## gag-pro-pol Gag-Pol polyprotein, Mus musculus

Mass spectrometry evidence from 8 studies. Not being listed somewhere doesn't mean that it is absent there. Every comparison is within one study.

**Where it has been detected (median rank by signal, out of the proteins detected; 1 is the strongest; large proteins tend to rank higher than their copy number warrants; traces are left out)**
- AML12 cells; #200 of 3700 (1 study)
- PMJ2-R cells; #170 of 370 (1 study)
- alveolar type 2 cells; #1700 of 3700 (1 study)
- B cells; #2600 of 7500 (1 study)
- blood progenitor cells; #3700 of 8300 (1 study)
- posterior presomitic mesoderm; #4000 of 7400 (1 study)
- anterior presomitic mesoderm; #4200 of 7500 (1 study)
- somites; #4200 of 7500 (1 study)
- fibroblasts; #4500 of 7900 (1 study)
- embryonic fibroblasts; #4700 of 7700 (1 study)

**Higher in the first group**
- splenic CD23+ B cells from mice, purified and stimulated in vitro | TLR9 ligand added vs none, in Rock1 knockout B cells stimulated with anti-IgM and anti-CD40 | 1.4x (n=4)